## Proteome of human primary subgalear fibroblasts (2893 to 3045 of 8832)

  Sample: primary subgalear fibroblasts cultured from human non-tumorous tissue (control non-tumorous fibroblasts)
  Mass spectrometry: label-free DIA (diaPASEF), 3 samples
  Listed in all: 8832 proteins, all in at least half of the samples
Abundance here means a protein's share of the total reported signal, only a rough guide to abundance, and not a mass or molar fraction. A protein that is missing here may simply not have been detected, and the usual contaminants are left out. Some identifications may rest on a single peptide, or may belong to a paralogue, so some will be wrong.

Gene	Protein	Amount (ppm)
DOK1	Docking protein 1	48
NXN	Nucleoredoxin	48
PPP3R1	Calcineurin subunit B type 1	48
SNX33	Sorting nexin-33	48
FDFT1	Squalene synthase	48
PXDN	Peroxidasin homolog	48
UBE4A	Ubiquitin conjugation factor E4 A	48
PTBP2	Polypyrimidine tract-binding protein 2	48
STAT5A	Signal transducer and activator of transcription 5A	48
RPTOR	Regulatory-associated protein of mTOR	48
SEC24A	Protein transport protein Sec24A	48
SMG9	Nonsense-mediated mRNA decay factor SMG9	48
EI24	Etoposide-induced protein 2.4 homolog	48
EFHC1	EF-hand domain-containing protein 1	48
SCPEP1	Retinoid-inducible serine carboxypeptidase	48
ACADM	Medium-chain specific acyl-CoA dehydrogenase, mitochondrial	48
SMC1A	Structural maintenance of chromosomes protein 1A	48
PACS1	Phosphofurin acidic cluster sorting protein 1	48
NFIX	Nuclear factor 1 X-type	48
SDE2	Splicing regulator SDE2	48
SLC33A1	Acetyl-coenzyme A transporter 1	48
TCEAL4	Transcription elongation factor A protein-like 4	48
CAB39L	Calcium-binding protein 39-like	48
OXR1	Oxidation resistance protein 1	48
BTD	Biotinidase	48
FBXL20	F-box/LRR-repeat protein 20	47
OAS3	2'-5'-oligoadenylate synthase 3	47
TNFAIP8L3	Tumor necrosis factor alpha-induced protein 8-like protein 3	47
KLC2	Kinesin light chain 2	47
IRAK1	Interleukin-1 receptor-associated kinase 1	47
CYP20A1	Cytochrome P450 20A1	47
NT5DC1	5'-nucleotidase domain-containing protein 1	47
CUL4A	Cullin-4A	47
PRKAB1	5'-AMP-activated protein kinase subunit beta-1	47
RAE1	mRNA export factor RAE1	47
LSM1	U6 snRNA-associated Sm-like protein LSm1	47
ALG3	Dol-P-Man:Man(5)GlcNAc(2)-PP-Dol alpha-1,3-mannosyltransferase	47
SLC66A3	Solute carrier family 66 member 3	47
CRABP2	Cellular retinoic acid-binding protein 2	47
B4GALT1	Beta-1,4-galactosyltransferase 1	47
RMND1	Required for meiotic nuclear division protein 1 homolog	47
ACTN2	Alpha-actinin-2	47
HPS5	BLOC-2 complex member HPS5	47
IKBKG	NF-kappa-B essential modulator	47
SYNGR1	Synaptogyrin-1	47
AOX1	Aldehyde oxidase	47
TCERG1	Transcription elongation regulator 1	47
LZIC	Protein LZIC	47
ARMCX1	Armadillo repeat-containing X-linked protein 1	47
AARS2	Alanine--tRNA ligase, mitochondrial	47
SLIRP	SRA stem-loop-interacting RNA-binding protein, mitochondrial	47
SRGAP1	SLIT-ROBO Rho GTPase-activating protein 1	47
GNPAT	Dihydroxyacetone phosphate acyltransferase	47
CELF2	CUGBP Elav-like family member 2	47
EIF1	Eukaryotic translation initiation factor 1	47
RCC2	Protein RCC2	47
VKORC1L1	Vitamin K epoxide reductase complex subunit 1-like protein 1	47
COG8	Conserved oligomeric Golgi complex subunit 8	47
MSMO1	Methylsterol monooxygenase 1	47
CHMP4A	Charged multivesicular body protein 4a	47
BET1	BET1 homolog	47
AEBP1	Adipocyte enhancer-binding protein 1	47
CIAO2B	Cytosolic iron-sulfur assembly component 2B	47
FTSJ3	pre-rRNA 2'-O-ribose RNA methyltransferase FTSJ3	47
RBM42	RNA-binding protein 42	47
SNRPB2	U2 small nuclear ribonucleoprotein B''	47
NASP	Nuclear autoantigenic sperm protein	47
TMEM70	Transmembrane protein 70, mitochondrial	47
NUDT9	ADP-ribose pyrophosphatase, mitochondrial	46
HDGFL3	Hepatoma-derived growth factor-related protein 3	46
GRSF1	G-rich sequence factor 1	46
EIF4G3	Eukaryotic translation initiation factor 4 gamma 3	46
MRPS11	Small ribosomal subunit protein uS11m	46
MRPL47	Large ribosomal subunit protein uL29m	46
ACAD11	Acyl-CoA dehydrogenase family member 11	46
HDHD2	Haloacid dehalogenase-like hydrolase domain-containing protein 2	46
NDUFC2	NADH dehydrogenase [ubiquinone] 1 subunit C2	46
INTS6	Integrator complex subunit 6	46
NFASC	Neurofascin	46
KLC4	Kinesin light chain 4	46
GYS2	Glycogen [starch] synthase, liver	46
NF2	Merlin	46
TRIM22	E3 ubiquitin-protein ligase TRIM22	46
NUDT16	U8 snoRNA-decapping enzyme	46
SHOC2	Leucine-rich repeat protein SHOC-2	46
CHTOP	Chromatin target of PRMT1 protein	46
MAP2K4	Dual specificity mitogen-activated protein kinase kinase 4	46
MTA2	Metastasis-associated protein MTA2	46
TTYH3	Protein tweety homolog 3	46
MINPP1	Multiple inositol polyphosphate phosphatase 1	46
SMAD3	Mothers against decapentaplegic homolog 3	46
COL3A1	Collagen alpha-1(III) chain	46
TCF25	Ribosome quality control complex subunit TCF25	46
UFC1	Ubiquitin-fold modifier-conjugating enzyme 1	46
DDX54	ATP-dependent RNA helicase DDX54	46
VPS37B	Vacuolar protein sorting-associated protein 37B	46
HSPA14	Heat shock 70 kDa protein 14	46
RABEP2	Rab GTPase-binding effector protein 2	46
XRCC1	DNA repair protein XRCC1	46
PPP2R5E	Serine/threonine-protein phosphatase 2A 56 kDa regulatory subunit epsilon isoform	46
JPT1	Jupiter microtubule associated homolog 1	46
PDXDC1	Pyridoxal-dependent decarboxylase domain-containing protein 1	46
NDUFS7	NADH dehydrogenase [ubiquinone] iron-sulfur protein 7, mitochondrial	46
CBS	Cystathionine beta-synthase	46
CYTH3	Cytohesin-3	46
GOPC	Golgi-associated PDZ and coiled-coil motif-containing protein	46
NEO1	Neogenin	46
RBM3	RNA-binding protein 3	46
IL6ST	Interleukin-6 receptor subunit beta	46
KIFBP	KIF-binding protein	46
RHOT2	Mitochondrial Rho GTPase 2	46
PNPT1	Polyribonucleotide nucleotidyltransferase 1, mitochondrial	46
SF3A2	Splicing factor 3A subunit 2	46
MCCC2	Methylcrotonoyl-CoA carboxylase beta chain, mitochondrial	46
MECP2	Methyl-CpG-binding protein 2	46
CAMK2G	Calcium/calmodulin-dependent protein kinase type II subunit gamma	46
PNN	Pinin	45
ATP2C1	Calcium-transporting ATPase type 2C member 1	45
SNX27	Sorting nexin-27	45
GOLPH3	Golgi phosphoprotein 3	45
RRAGC	Ras-related GTP-binding protein C	45
FGF2	Fibroblast growth factor 2	45
IGBP1	Immunoglobulin-binding protein 1	45
IKBKB	Inhibitor of nuclear factor kappa-B kinase subunit beta	45
SLC25A22	Mitochondrial glutamate carrier 1	45
PFAS	Phosphoribosylformylglycinamidine synthase	45
AARSD1	Alanyl-tRNA editing protein Aarsd1	45
ARHGEF10	Rho guanine nucleotide exchange factor 10	45
NCS1	Neuronal calcium sensor 1	45
CBLB	E3 ubiquitin-protein ligase CBL-B	45
GTF3C5	General transcription factor 3C polypeptide 5	45
ROCK1	Rho-associated protein kinase 1	45
UBE4B	Ubiquitin conjugation factor E4 B	45
TAOK3	Serine/threonine-protein kinase TAO3	45
STEAP3	Metalloreductase STEAP3	45
PTGR2	Prostaglandin reductase 2	45
PPP4C	Serine/threonine-protein phosphatase 4 catalytic subunit	45
SH2D4A	SH2 domain-containing protein 4A	45
PLSCR3	Phospholipid scramblase 3	45
MRPL44	Large ribosomal subunit protein mL44	45
STAG2	Cohesin subunit SA-2	45
SPRYD4	SPRY domain-containing protein 4	45
SYNJ2BP	Synaptojanin-2-binding protein	45
LRSAM1	E3 ubiquitin-protein ligase LRSAM1	45
GIT1	ARF GTPase-activating protein GIT1	45
TOMM7	Mitochondrial import receptor subunit TOM7 homolog	45
HTRA2	Serine protease HTRA2, mitochondrial	45
BAG5	BAG family molecular chaperone regulator 5	45
SMN1	Survival motor neuron protein	45
RNMT	mRNA cap guanine-N(7) methyltransferase	45
PRRC2A	Protein PRRC2A	45
AFAP1	Actin filament-associated protein 1	45
DIP2B	Disco-interacting protein 2 homolog B	45